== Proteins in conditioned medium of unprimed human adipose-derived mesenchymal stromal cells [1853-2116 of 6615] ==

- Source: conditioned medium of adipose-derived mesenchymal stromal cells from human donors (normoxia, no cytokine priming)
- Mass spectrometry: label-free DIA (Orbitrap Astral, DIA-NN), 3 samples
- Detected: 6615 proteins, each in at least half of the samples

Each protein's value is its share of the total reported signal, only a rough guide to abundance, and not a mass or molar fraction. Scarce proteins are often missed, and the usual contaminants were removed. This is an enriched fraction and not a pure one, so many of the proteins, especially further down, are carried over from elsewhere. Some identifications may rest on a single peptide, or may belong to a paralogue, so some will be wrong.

- RAB3GAP2, Rab3 GTPase-activating protein non-catalytic subunit [Q9H2M9] — 30 ppm, annotated in: cytoplasm and endoplasmic reticulum
- PLSCR3, Phospholipid scramblase 3 [Q9NRY6] — 30 ppm, annotated in: mitochondrion and nucleus
- STXBP1, Syntaxin-binding protein 1 [P61764] — 30 ppm, annotated in: cytoplasm and cytosol
- STOML2, Stomatin-like protein 2, mitochondrial [Q9UJZ1] — 30 ppm, annotated in: cell membrane and mitochondrion
- CUL1, Cullin-1 [Q13616] — 30 ppm
- ACP1, Low molecular weight phosphotyrosine protein phosphatase [P24666] — 30 ppm, annotated in: cytoplasm
- NHEJ1, Non-homologous end-joining factor 1 [Q9H9Q4] — 30 ppm, detected in 2 of 3, annotated in: nucleus and chromosome
- PPA2, Inorganic pyrophosphatase 2, mitochondrial [Q9H2U2] — 30 ppm, annotated in: mitochondrion
- MEAK7, MTOR-associated protein MEAK7 [Q6P9B6] — 30 ppm, annotated in: membrane and cytoplasm
- MTMR3, Phosphatidylinositol-3,5-bisphosphate 3-phosphatase MTMR3 [Q13615] — 30 ppm, detected in 2 of 3, annotated in: cytoplasm and cytosol
- KPNA4, Importin subunit alpha-3 [O00629] — 30 ppm, annotated in: cytoplasm and nucleus
- ARFIP1, Arfaptin-1 [P53367] — 30 ppm, annotated in: Golgi
- MYH14, Myosin-14 [Q7Z406] — 30 ppm
- NDUFA12, NADH dehydrogenase [ubiquinone] 1 alpha subcomplex subunit 12 [Q9UI09] — 30 ppm, annotated in: mitochondrion
- HTATIP2, Protein HTATIP2 [Q9BUP3] — 30 ppm, detected in 2 of 3, annotated in: cytoplasm
- IPO9, Importin-9 [Q96P70] — 30 ppm, annotated in: cytoplasm and nucleus
- USP47, Ubiquitin carboxyl-terminal hydrolase 47 [Q96K76] — 30 ppm, annotated in: cytoplasm
- ITPA, Inosine triphosphate pyrophosphatase [Q9BY32] — 30 ppm, detected in 2 of 3, annotated in: cytoplasm
- CPSF6, Cleavage and polyadenylation specificity factor subunit 6 [Q16630] — 30 ppm, annotated in: nucleus and nucleoplasm
- HDAC2, Histone deacetylase 2 [Q92769] — 30 ppm, annotated in: nucleus and cytoplasm
- MYH10, Myosin-10 [P35580] — 30 ppm, annotated in: cell projection and lamellipodium
- GFRA1, GDNF family receptor alpha-1 [P56159] — 30 ppm, annotated in: cell membrane and Golgi
- IDH3A, Isocitrate dehydrogenase [NAD] subunit alpha, mitochondrial [P50213] — 29 ppm, annotated in: mitochondrion
- CHPF, Chondroitin sulfate synthase 2 [Q8IZ52] — 29 ppm, annotated in: Golgi and cytoplasm
- GASK1B, Golgi-associated kinase 1B [Q6UWH4] — 29 ppm, annotated in: Golgi
- PPIH, Peptidyl-prolyl cis-trans isomerase H [O43447] — 29 ppm, annotated in: nucleus and cytoplasm
- RABGGTA, Geranylgeranyl transferase type-2 subunit alpha [Q92696] — 29 ppm
- PSMB9, Proteasome subunit beta type-9 [P28065] — 29 ppm, annotated in: cytoplasm and nucleus
- RAP1B, Ras-related protein Rap-1b [P61224] — 29 ppm, annotated in: cell membrane and cytoplasm
- CHMP1B, Charged multivesicular body protein 1b [Q7LBR1] — 29 ppm, annotated in: cytoplasm and cytosol
- METAP2, Methionine aminopeptidase 2 [P50579] — 29 ppm, annotated in: cytoplasm
- COX7A2, Cytochrome c oxidase subunit 7A2, mitochondrial [P14406] — 29 ppm, annotated in: mitochondrion
- DHX57, Putative ATP-dependent RNA helicase DHX57 [Q6P158] — 29 ppm
- TMEM43, Transmembrane protein 43 [Q9BTV4] — 29 ppm, annotated in: endoplasmic reticulum and nucleus
- RCN2, Reticulocalbin-2 [Q14257] — 29 ppm, annotated in: endoplasmic reticulum
- CPNE3, Copine-3 [O75131] — 29 ppm, annotated in: nucleus and cytoplasm
- MCU, Calcium uniporter protein, mitochondrial [Q8NE86] — 29 ppm, annotated in: mitochondrion
- LYPLA1, Acyl-protein thioesterase 1 [O75608] — 29 ppm, annotated in: cytoplasm and cell membrane
- PBDC1, Protein PBDC1 [Q9BVG4] — 29 ppm
- IGFALS, Insulin-like growth factor-binding protein complex acid labile subunit [P35858] — 29 ppm, annotated in: secreted and extracellular space
- HDHD2, Haloacid dehalogenase-like hydrolase domain-containing protein 2 [Q9H0R4] — 29 ppm
- MMP9, Matrix metalloproteinase-9 [P14780] — 29 ppm, annotated in: secreted and extracellular space
- ATP5MJ, ATP synthase F(0) complex subunit j, mitochondrial [P56378] — 29 ppm, annotated in: mitochondrion
- TNFRSF11B, Tumor necrosis factor receptor superfamily member 11B [O00300] — 29 ppm, annotated in: secreted
- VPS28, Vacuolar protein sorting-associated protein 28 homolog [Q9UK41] — 29 ppm, annotated in: cell membrane and late endosome membrane
- HCFC1, Host cell factor 1 [P51610] — 29 ppm, annotated in: cytoplasm and nucleus
- C2, Complement C2 [P06681] — 29 ppm, annotated in: secreted and cell surface
- PCID2, PCI domain-containing protein 2 [Q5JVF3] — 29 ppm, detected in 2 of 3, annotated in: cytoplasm and nucleus
- SEC61B, Protein transport protein Sec61 subunit beta [P60468] — 29 ppm, annotated in: endoplasmic reticulum
- POLR2H, DNA-directed RNA polymerases I, II, and III subunit RPABC3 [P52434] — 29 ppm, annotated in: nucleus and nucleolus
- SUMO2, Small ubiquitin-related modifier 2 [P61956] — 29 ppm, annotated in: nucleus and pml body
- NUP50, Nuclear pore complex protein Nup50 [Q9UKX7] — 29 ppm, detected in 2 of 3, annotated in: nucleus and nuclear pore complex
- EIF5B, Eukaryotic translation initiation factor 5B [O60841] — 29 ppm, annotated in: cytoplasm
- GALK1, Galactokinase [P51570] — 29 ppm
- SUPT16H, FACT complex subunit SPT16 [Q9Y5B9] — 29 ppm, annotated in: nucleus and chromosome
- CPS1, Carbamoyl-phosphate synthase [ammonia], mitochondrial [P31327] — 29 ppm, annotated in: mitochondrion and nucleus
- AMPH, Amphiphysin [P49418] — 28 ppm, detected in 2 of 3, annotated in: cytoplasmic vesicle and secretory vesicle
- BAG3, BAG family molecular chaperone regulator 3 [O95817] — 28 ppm, annotated in: nucleus and cytoplasm
- H6PD, GDH/6PGL endoplasmic bifunctional protein [O95479] — 28 ppm, annotated in: endoplasmic reticulum
- AIDA, Axin interactor, dorsalization-associated protein [Q96BJ3] — 28 ppm
- CARM1, Histone-arginine methyltransferase CARM1 [Q86X55] — 28 ppm, annotated in: nucleus and cytoplasm
- CMBL, Carboxymethylenebutenolidase homolog [Q96DG6] — 28 ppm, annotated in: cytoplasm and cytosol
- UBA5, Ubiquitin-like modifier-activating enzyme 5 [Q9GZZ9] — 28 ppm, annotated in: cytoplasm and nucleus
- PARP4, Protein mono-ADP-ribosyltransferase PARP4 [Q9UKK3] — 28 ppm, annotated in: cytoplasm and nucleus
- ATP2B1, Plasma membrane calcium-transporting ATPase 1 [P20020] — 28 ppm, annotated in: cell membrane and basolateral cell membrane
- PAPSS2, Bifunctional 3'-phosphoadenosine 5'-phosphosulfate synthase 2 [O95340] — 28 ppm
- ERGIC1, Endoplasmic reticulum-Golgi intermediate compartment protein 1 [Q969X5] — 28 ppm, annotated in: endoplasmic reticulum and Golgi
- MCTS1, Malignant T-cell-amplified sequence 1 [Q9ULC4] — 28 ppm, annotated in: cytoplasm
- KLC1, Kinesin light chain 1 [Q07866] — 28 ppm, annotated in: cell projection and growth cone
- HSPB7, Heat shock protein beta-7 [Q9UBY9] — 28 ppm, annotated in: cytoplasm and nucleus
- AKT1, RAC-alpha serine/threonine-protein kinase [P31749] — 28 ppm, annotated in: cytoplasm and nucleus
- RRP9, U3 small nucleolar RNA-interacting protein 2 [O43818] — 28 ppm, annotated in: nucleus and nucleolus
- NAA15, N-alpha-acetyltransferase 15, NatA auxiliary subunit [Q9BXJ9] — 28 ppm, annotated in: cytoplasm and nucleus
- IMMT, MICOS complex subunit MIC60 [Q16891] — 28 ppm, annotated in: mitochondrion
- ROBO1, Roundabout homolog 1 [Q9Y6N7] — 28 ppm, annotated in: cell membrane and cell projection
- EIF2B3, Translation initiation factor eIF2B subunit gamma [Q9NR50] — 28 ppm, annotated in: cytoplasm and cytosol
- B4GALT4, Beta-1,4-galactosyltransferase 4 [O60513] — 28 ppm, annotated in: Golgi and secreted
- SLC25A24, Mitochondrial adenyl nucleotide antiporter SLC25A24 [Q6NUK1] — 28 ppm, annotated in: mitochondrion
- SIRPA, Tyrosine-protein phosphatase non-receptor type substrate 1 [P78324] — 28 ppm, annotated in: membrane
- SECTM1, Secreted and transmembrane protein 1 [Q8WVN6] — 28 ppm, annotated in: cell membrane and secreted
- BCAT2, Branched-chain-amino-acid aminotransferase, mitochondrial [O15382] — 28 ppm, detected in 2 of 3, annotated in: mitochondrion
- UBA3, NEDD8-activating enzyme E1 catalytic subunit [Q8TBC4] — 28 ppm
- SDC1, Syndecan-1 [P18827] — 28 ppm, annotated in: membrane and secreted
- SPCS3, Signal peptidase complex subunit 3 [P61009] — 28 ppm, annotated in: endoplasmic reticulum
- GPX4, Phospholipid hydroperoxide glutathione peroxidase GPX4 [P36969] — 28 ppm, annotated in: mitochondrion and cytoplasm
- PLAA, Phospholipase A-2-activating protein [Q9Y263] — 28 ppm, annotated in: nucleus and cytoplasm
- GAA, Lysosomal alpha-glucosidase [P10253] — 28 ppm, annotated in: lysosome
- NDUFA8, NADH dehydrogenase [ubiquinone] 1 alpha subcomplex subunit 8 [P51970] — 28 ppm, annotated in: mitochondrion
- KPNA6, Importin subunit alpha-7 [O60684] — 28 ppm
- CRIM1, Cysteine-rich motor neuron 1 protein [Q9NZV1] — 28 ppm, annotated in: secreted and cell membrane
- F9, Coagulation factor IX [P00740] — 28 ppm, annotated in: secreted
- PDGFC, Platelet-derived growth factor C [Q9NRA1] — 28 ppm, annotated in: cytoplasm and cytosol
- NTPCR, Cancer-related nucleoside-triphosphatase [Q9BSD7] — 28 ppm, detected in 2 of 3
- HMOX2, Heme oxygenase 2 [P30519] — 28 ppm, annotated in: microsome membrane and endoplasmic reticulum
- RAP1GDS1, Rap1 GTPase-GDP dissociation stimulator 1 [P52306] — 27 ppm, annotated in: cytoplasm and cytosol
- SH3GLB1, Endophilin-B1 [Q9Y371] — 27 ppm, annotated in: cytoplasm and Golgi
- XYLT2, Xylosyltransferase 2 [Q9H1B5] — 27 ppm, annotated in: Golgi and secreted
- PIK3C3, Phosphatidylinositol 3-kinase catalytic subunit type 3 [Q8NEB9] — 27 ppm, annotated in: midbody and late endosome
- PSMB8, Proteasome subunit beta type-8 [P28062] — 27 ppm, annotated in: cytoplasm and nucleus
- FAHD1, Oxaloacetate tautomerase FAHD1, mitochondrial [Q6P587] — 27 ppm, annotated in: mitochondrion and cytoplasm
- ALDH1A3, Retinaldehyde dehydrogenase 3 [P47895] — 27 ppm, annotated in: cytoplasm
- HMGN2, Non-histone chromosomal protein HMG-17 [P05204] — 27 ppm, annotated in: nucleus and cytoplasm
- OXCT1, Succinyl-CoA:3-ketoacid coenzyme A transferase 1, mitochondrial [P55809] — 27 ppm, annotated in: mitochondrion
- UGGT2, UDP-glucose:glycoprotein glucosyltransferase 2 [Q9NYU1] — 27 ppm, annotated in: endoplasmic reticulum
- BAX, Apoptosis regulator BAX [Q07812] — 27 ppm, annotated in: mitochondrion and cytoplasm
- DHX16, Pre-mRNA-splicing factor ATP-dependent RNA helicase DHX16 [O60231] — 27 ppm, annotated in: nucleus and nucleoplasm
- DPP7, Dipeptidyl peptidase 2 [Q9UHL4] — 27 ppm, annotated in: lysosome and cytoplasmic vesicle
- DNMT1, DNA (cytosine-5)-methyltransferase 1 [P26358] — 27 ppm, annotated in: nucleus
- DIAPH1, Protein diaphanous homolog 1 [O60610] — 27 ppm, annotated in: cell membrane and cell projection
- ADISSP, Adipose-secreted signaling protein [Q9GZN8] — 27 ppm, annotated in: secreted
- CASP3, Caspase-3 [P42574] — 27 ppm, annotated in: cytoplasm
- ZNF207, BUB3-interacting and GLEBS motif-containing protein ZNF207 [O43670] — 27 ppm, annotated in: nucleus and chromosome
- MT-ATP8, ATP synthase F(0) complex subunit 8 [P03928] — 27 ppm, annotated in: mitochondrion
- SLC25A1, Tricarboxylate transport protein, mitochondrial [P53007] — 27 ppm, annotated in: mitochondrion
- FMR1, Fragile X messenger ribonucleoprotein 1 [Q06787] — 27 ppm, annotated in: cytoplasm and cytoplasmic ribonucleoprotein granule
- SEPTIN10, Septin-10 [Q9P0V9] — 27 ppm, annotated in: cytoplasm and cytoskeleton
- OAT, Ornithine aminotransferase, mitochondrial [P04181] — 27 ppm, annotated in: mitochondrion
- OSTF1, Osteoclast-stimulating factor 1 [Q92882] — 27 ppm, annotated in: cytoplasm
- YES1, Tyrosine-protein kinase Yes [P07947] — 27 ppm, annotated in: cell membrane and cytoplasm
- SLC7A1, High affinity cationic amino acid transporter 1 [P30825] — 27 ppm, annotated in: cell membrane
- ME2, NAD-dependent malic enzyme, mitochondrial [P23368] — 27 ppm, annotated in: mitochondrion
- C1QTNF3, Complement C1q tumor necrosis factor-related protein 3 [Q9BXJ4] — 27 ppm, annotated in: secreted
- CHP1, Calcineurin B homologous protein 1 [Q99653] — 27 ppm, annotated in: nucleus and cytoplasm
- SRGN, Serglycin [P10124] — 27 ppm, annotated in: cytoplasmic granule and cytolytic granule
- TRMT1, tRNA (guanine(26)-N(2))-dimethyltransferase [Q9NXH9] — 27 ppm, annotated in: mitochondrion and nucleus
- LYZ, Lysozyme C [P61626] — 27 ppm, annotated in: secreted
- PPP4C, Serine/threonine-protein phosphatase 4 catalytic subunit [P60510] — 26 ppm, annotated in: cytoplasm and nucleus
- LSM1, U6 snRNA-associated Sm-like protein LSm1 [O15116] — 26 ppm, annotated in: cytoplasm and p-body
- PUDP, Pseudouridine-5'-phosphatase [Q08623] — 26 ppm
- ATXN10, Ataxin-10 [Q9UBB4] — 26 ppm, annotated in: cytoplasm and perinuclear region
- SEC11A, Signal peptidase complex catalytic subunit SEC11A [P67812] — 26 ppm, annotated in: endoplasmic reticulum
- COPS7B, COP9 signalosome complex subunit 7b [Q9H9Q2] — 26 ppm, annotated in: cytoplasm and nucleus
- ENG, Endoglin [P17813] — 26 ppm, annotated in: cell membrane
- PML, Protein PML [P29590] — 26 ppm, annotated in: nucleus and nucleoplasm
- COL2A1, Collagen alpha-1(II) chain [P02458] — 26 ppm, annotated in: secreted and extracellular space
- ADAM17, Disintegrin and metalloproteinase domain-containing protein 17 [P78536] — 26 ppm, annotated in: cell membrane
- LSM5, U6 snRNA-associated Sm-like protein LSm5 [Q9Y4Y9] — 26 ppm, annotated in: nucleus
- SWAP70, Switch-associated protein 70 [Q9UH65] — 26 ppm, annotated in: cytoplasm and cell membrane
- PFDN4, Prefoldin subunit 4 [Q9NQP4] — 26 ppm, annotated in: nucleus and cytoplasm
- OSBP, Oxysterol-binding protein 1 [P22059] — 26 ppm, annotated in: cytoplasm and cytosol
- BROX, BRO1 domain-containing protein BROX [Q5VW32] — 26 ppm, annotated in: nucleus
- FTH1, Ferritin heavy chain [P02794] — 26 ppm, annotated in: cytoplasm and lysosome
- UXS1, UDP-glucuronic acid decarboxylase 1 [Q8NBZ7] — 26 ppm, annotated in: Golgi
- PLXDC2, Plexin domain-containing protein 2 [Q6UX71] — 26 ppm, annotated in: membrane
- AP3D1, AP-3 complex subunit delta-1 [O14617] — 26 ppm, annotated in: cytoplasm and Golgi
- SMARCD2, SWI/SNF-related matrix-associated actin-dependent regulator of chromatin subfamily D member 2 [Q92925] — 26 ppm, annotated in: nucleus
- PALLD, Palladin [Q8WX93] — 26 ppm, annotated in: cytoplasm and cytoskeleton
- HDGFL3, Hepatoma-derived growth factor-related protein 3 [Q9Y3E1] — 26 ppm, annotated in: nucleus
- RAP2B, Ras-related protein Rap-2b [P61225] — 26 ppm, annotated in: recycling endosome membrane
- TMEM263, Transmembrane protein 263 [Q8WUH6] — 26 ppm, annotated in: membrane
- GSTM4, Glutathione S-transferase Mu 4 [Q03013] — 26 ppm, detected in 2 of 3, annotated in: cytoplasm
- AP1S1, AP-1 complex subunit sigma-1A [P61966] — 26 ppm, annotated in: Golgi and cytoplasmic vesicle membrane
- UQCRFS1, Cytochrome b-c1 complex subunit Rieske, mitochondrial [P47985] — 26 ppm, annotated in: mitochondrion
- H2AC20/H2AC18, Histone H2A type 2-C [Q16777] — 26 ppm, annotated in: nucleus and chromosome
- EDF1, Endothelial differentiation-related factor 1 [O60869] — 26 ppm, annotated in: cytoplasm and nucleus
- L3HYPDH, Trans-3-hydroxy-L-proline dehydratase [Q96EM0] — 26 ppm
- ITGB5, Integrin beta-5 [P18084] — 26 ppm, annotated in: cell membrane
- ARL8B, ADP-ribosylation factor-like protein 8B [Q9NVJ2] — 26 ppm, annotated in: late endosome membrane and lysosome
- IL7R, Interleukin-7 receptor subunit alpha [P16871] — 26 ppm, detected in 2 of 3, annotated in: cell membrane and secreted
- HS1BP3, HCLS1-binding protein 3 [Q53T59] — 26 ppm
- ATAD3A, ATPase family AAA domain-containing protein 3A [Q9NVI7] — 26 ppm, annotated in: mitochondrion
- CSK, Tyrosine-protein kinase CSK [P41240] — 26 ppm, annotated in: cytoplasm and cell membrane
- ROCK2, Rho-associated protein kinase 2 [O75116] — 26 ppm, annotated in: cytoplasm and cell membrane
- PDLIM4, PDZ and LIM domain protein 4 [P50479] — 26 ppm, annotated in: cytoplasm and cytoskeleton
- CTPS1, CTP synthase 1 [P17812] — 25 ppm, annotated in: cytoplasm and cytosol
- SMC4, Structural maintenance of chromosomes protein 4 [Q9NTJ3] — 25 ppm, annotated in: nucleus and cytoplasm
- UBE3C, Ubiquitin-protein ligase E3C [Q15386] — 25 ppm
- OXSR1, Serine/threonine-protein kinase OSR1 [O95747] — 25 ppm, annotated in: cytoplasm
- CYC1, Cytochrome c1, heme protein, mitochondrial [P08574] — 25 ppm, annotated in: mitochondrion
- PRPF8, Pre-mRNA-processing-splicing factor 8 [Q6P2Q9] — 25 ppm, annotated in: nucleus
- DDX24, ATP-dependent RNA helicase DDX24 [Q9GZR7] — 25 ppm, annotated in: cytoplasm and nucleus
- EPN1, Epsin-1 [Q9Y6I3] — 25 ppm, annotated in: cytoplasm and cell membrane
- RPL37A, Large ribosomal subunit protein eL43 [P61513] — 25 ppm, annotated in: cytoplasm
- GMPS, GMP synthase [glutamine-hydrolyzing] [P49915] — 25 ppm, annotated in: cytoplasm and cytosol
- TPBG, Trophoblast glycoprotein [Q13641] — 25 ppm, annotated in: cell membrane
- ACO2, Aconitate hydratase, mitochondrial [Q99798] — 25 ppm, annotated in: mitochondrion
- CCS, Copper chaperone for superoxide dismutase [O14618] — 25 ppm, annotated in: cytoplasm
- FABP3, Fatty acid-binding protein, heart [P05413] — 25 ppm, annotated in: cytoplasm
- PPP2R2A, Serine/threonine-protein phosphatase 2A 55 kDa regulatory subunit B alpha isoform [P63151] — 25 ppm
- UBFD1, Ubiquitin domain-containing protein UBFD1 [O14562] — 25 ppm
- SEC63, Translocation protein SEC63 homolog [Q9UGP8] — 25 ppm, annotated in: endoplasmic reticulum
- CST1, Cystatin-SN [P01037] — 25 ppm, detected in 2 of 3, annotated in: secreted
- APOBEC3C, DNA dC->dU-editing enzyme APOBEC-3C [Q9NRW3] — 25 ppm, detected in 2 of 3, annotated in: nucleus and cytoplasm
- NLN, Neurolysin, mitochondrial [Q9BYT8] — 25 ppm, annotated in: mitochondrion and cytoplasm
- RBMS2, RNA-binding motif, single-stranded-interacting protein 2 [Q15434] — 25 ppm, annotated in: nucleus
- LPXN, Leupaxin [O60711] — 25 ppm, annotated in: cytoplasm and cell junction
- PPP1R12A, Protein phosphatase 1 regulatory subunit 12A [O14974] — 25 ppm, annotated in: cytoplasm and cytoskeleton
- PHLDB1, Pleckstrin homology-like domain family B member 1 [Q86UU1] — 25 ppm
- LYPLA2, Acyl-protein thioesterase 2 [O95372] — 25 ppm, detected in 2 of 3, annotated in: cytoplasm
- HSD17B12, Very-long-chain 3-oxoacyl-CoA reductase [Q53GQ0] — 25 ppm, annotated in: endoplasmic reticulum
- PTPRG, Receptor-type tyrosine-protein phosphatase gamma [P23470] — 25 ppm, annotated in: membrane
- NUDT2, Bis(5'-nucleosyl)-tetraphosphatase [asymmetrical] [P50583] — 25 ppm
- PGM2L1, Glucose 1,6-bisphosphate synthase [Q6PCE3] — 25 ppm, annotated in: cytoplasm and cytosol
- CNRIP1, CB1 cannabinoid receptor-interacting protein 1 [Q96F85] — 25 ppm
- GIPC1, PDZ domain-containing protein GIPC1 [O14908] — 25 ppm, annotated in: cytoplasm and membrane
- SCRG1, Scrapie-responsive protein 1 [O75711] — 25 ppm, annotated in: secreted
- STXBP3, Syntaxin-binding protein 3 [O00186] — 25 ppm, annotated in: cytoplasm and cytosol
- TTF2, Transcription termination factor 2 [Q9UNY4] — 25 ppm, annotated in: cytoplasm and nucleus
- FOCAD, Focadhesin [Q5VW36] — 25 ppm, annotated in: cell junction and focal adhesion
- BCHE, Cholinesterase [P06276] — 25 ppm, annotated in: secreted
- TCEA1, Transcription elongation factor A protein 1 [P23193] — 24 ppm, annotated in: nucleus
- PTGS1, Prostaglandin G/H synthase 1 [P23219] — 24 ppm, annotated in: microsome membrane and endoplasmic reticulum
- DYNC1I2, Cytoplasmic dynein 1 intermediate chain 2 [Q13409] — 24 ppm, annotated in: cytoplasm and cytoskeleton
- GALNT10, Polypeptide N-acetylgalactosaminyltransferase 10 [Q86SR1] — 24 ppm, annotated in: Golgi
- DPYD, Dihydropyrimidine dehydrogenase [NADP(+)] [Q12882] — 24 ppm, detected in 2 of 3, annotated in: cytoplasm
- POR, NADPH--cytochrome P450 reductase [P16435] — 24 ppm, annotated in: endoplasmic reticulum
- PDCD10, Programmed cell death protein 10 [Q9BUL8] — 24 ppm, annotated in: cytoplasm and Golgi
- APIP, Methylthioribulose-1-phosphate dehydratase [Q96GX9] — 24 ppm, annotated in: cytoplasm
- MBNL1, Muscleblind-like protein 1 [Q9NR56] — 24 ppm, annotated in: nucleus and cytoplasm
- GAMT, Guanidinoacetate N-methyltransferase [Q14353] — 24 ppm, detected in 2 of 3
- FBXL12, F-box/LRR-repeat protein 12 [Q9NXK8] — 24 ppm, detected in 2 of 3
- CCDC50, Coiled-coil domain-containing protein 50 [Q8IVM0] — 24 ppm, annotated in: cytoplasm
- FAM91A1, Protein FAM91A1 [Q658Y4] — 24 ppm, annotated in: Golgi and cytoplasmic vesicle
- AMPD2, AMP deaminase 2 [Q01433] — 24 ppm
- CA2, Carbonic anhydrase 2 [P00918] — 24 ppm, annotated in: cytoplasm and cell membrane
- FLII, Protein flightless-1 homolog [Q13045] — 24 ppm, annotated in: nucleus and cytoplasm
- ALDH16A1, Aldehyde dehydrogenase family 16 member A1 [Q8IZ83] — 24 ppm
- IGFBP2, Insulin-like growth factor-binding protein 2 [P18065] — 24 ppm, annotated in: secreted
- B4GALT3, Beta-1,4-galactosyltransferase 3 [O60512] — 24 ppm, annotated in: Golgi
- STAU1, Double-stranded RNA-binding protein Staufen homolog 1 [O95793] — 24 ppm, annotated in: cytoplasm and rough endoplasmic reticulum
- DRG1, Developmentally-regulated GTP-binding protein 1 [Q9Y295] — 24 ppm, annotated in: nucleus and cytoplasm
- AP1M1, AP-1 complex subunit mu-1 [Q9BXS5] — 24 ppm, annotated in: Golgi and cytoplasmic vesicle
- SMAD4, Mothers against decapentaplegic homolog 4 [Q13485] — 24 ppm, detected in 2 of 3, annotated in: cytoplasm and nucleus
- NANS, N-acetylneuraminate-9-phosphate synthase [Q9NR45] — 24 ppm
- ACOT13, Acyl-coenzyme A thioesterase 13 [Q9NPJ3] — 24 ppm, detected in 2 of 3, annotated in: cytoplasm and cytosol
- RAB21, Ras-related protein Rab-21 [Q9UL25] — 24 ppm, annotated in: endoplasmic reticulum and Golgi
- GMPPA, Mannose-1-phosphate guanylyltransferase regulatory subunit alpha [Q96IJ6] — 24 ppm, annotated in: cytoplasm
- EIF4G2, Eukaryotic translation initiation factor 4 gamma 2 [P78344] — 24 ppm
- MON2, Protein MON2 homolog [Q7Z3U7] — 24 ppm, annotated in: early endosome membrane
- SRPRA, Signal recognition particle receptor subunit alpha [P08240] — 24 ppm, annotated in: endoplasmic reticulum
- MDK, Midkine [P21741] — 24 ppm, detected in 2 of 3, annotated in: secreted
- CEMIP, Cell migration-inducing and hyaluronan-binding protein [Q8WUJ3] — 24 ppm, annotated in: nucleus and cytoplasm
- ECH1, Delta(3,5)-Delta(2,4)-dienoyl-CoA isomerase, mitochondrial [Q13011] — 24 ppm, annotated in: mitochondrion and peroxisome
- NCKAP1, Nck-associated protein 1 [Q9Y2A7] — 24 ppm, annotated in: cell membrane and cell projection
- FGF2, Fibroblast growth factor 2 [P09038] — 24 ppm, annotated in: secreted and nucleus
- DDX42, ATP-dependent RNA helicase DDX42 [Q86XP3] — 24 ppm, annotated in: cytoplasm and nucleus
- CUL4A, Cullin-4A [Q13619] — 24 ppm
- SPPL2A, Signal peptide peptidase-like 2A [Q8TCT8] — 23 ppm, annotated in: late endosome membrane and lysosome
- TSPO, Translocator protein [P30536] — 23 ppm, annotated in: mitochondrion
- EDC4, Enhancer of mRNA-decapping protein 4 [Q6P2E9] — 23 ppm, annotated in: cytoplasm and p-body
- ACTR3B, Actin-related protein 3B [Q9P1U1] — 23 ppm, detected in 2 of 3, annotated in: cytoplasm and cytoskeleton
- CHST2, Carbohydrate sulfotransferase 2 [Q9Y4C5] — 23 ppm, annotated in: Golgi
- ZFR, Zinc finger RNA-binding protein [Q96KR1] — 23 ppm, annotated in: nucleus and cytoplasm
- PALS2, Protein PALS2 [Q9NZW5] — 23 ppm, annotated in: membrane
- CYTL1, Cytokine-like protein 1 [Q9NRR1] — 23 ppm, detected in 2 of 3, annotated in: secreted
- NRBP1, Nuclear receptor-binding protein [Q9UHY1] — 23 ppm, annotated in: cytoplasm and cell cortex
- IFT25, Intraflagellar transport protein 25 homolog [Q9Y547] — 23 ppm, annotated in: cell projection and cilium
- HSDL2, Hydroxysteroid dehydrogenase-like protein 2 [Q6YN16] — 23 ppm, annotated in: peroxisome and mitochondrion
- MRPS33, Small ribosomal subunit protein mS33 [Q9Y291] — 23 ppm, annotated in: mitochondrion
- SMPDL3A, Cyclic GMP-AMP phosphodiesterase SMPDL3A [Q92484] — 23 ppm, annotated in: secreted
- PTPN1, Tyrosine-protein phosphatase non-receptor type 1 [P18031] — 23 ppm, annotated in: endoplasmic reticulum
- FIBIN, Fin bud initiation factor homolog [Q8TAL6] — 23 ppm, annotated in: secreted and Golgi
- EIF2B2, Translation initiation factor eIF2B subunit beta [P49770] — 23 ppm, annotated in: cytoplasm and cytosol
- TBCK, TBC domain-containing protein kinase-like protein [Q8TEA7] — 23 ppm, annotated in: cytoplasm and cytoskeleton
- PTGIS, Prostacyclin synthase [Q16647] — 23 ppm, annotated in: endoplasmic reticulum
- LSM6, U6 snRNA-associated Sm-like protein LSm6 [P62312] — 23 ppm, annotated in: cytoplasm and nucleus
- EXOC5, Exocyst complex component 5 [O00471] — 23 ppm, annotated in: cytoplasm and midbody
- ST3GAL1, CMP-N-acetylneuraminate-beta-galactosamide-alpha-2,3-sialyltransferase 1 [Q11201] — 23 ppm, annotated in: Golgi and secreted
- ARHGEF1, Rho guanine nucleotide exchange factor 1 [Q92888] — 23 ppm, annotated in: cytoplasm and membrane
- GOLGA3, Golgin subfamily A member 3 [Q08378] — 23 ppm, annotated in: cytoplasm and Golgi
- LAMTOR5, Ragulator complex protein LAMTOR5 [O43504] — 23 ppm, annotated in: lysosome and cytoplasm
- TRIOBP, TRIO and F-actin-binding protein [Q9H2D6] — 23 ppm, annotated in: nucleus and cytoplasm
- IL6ST, Interleukin-6 receptor subunit beta [P40189] — 23 ppm, annotated in: cell membrane and secreted
- AGFG1, Arf-GAP domain and FG repeat-containing protein 1 [P52594] — 22 ppm, annotated in: nucleus and cytoplasmic vesicle